== Peptidase subfamily M24B (Fjoh_0688), Flavobacterium johnsoniae ==

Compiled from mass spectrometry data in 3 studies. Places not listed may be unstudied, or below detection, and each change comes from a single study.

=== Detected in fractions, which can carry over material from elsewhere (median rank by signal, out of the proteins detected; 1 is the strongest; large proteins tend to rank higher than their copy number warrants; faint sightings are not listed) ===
- cultured cells, outer membrane  no. 36 of 1800 (1 study)
- cultured cells, soluble fraction  no. 140 of 2400 (1 study)
- cultured cells, culture medium  no. 180 of 1200 (1 study)
- cultured cells, membranes  no. 300 of 1700 (2 studies, 250 to 340)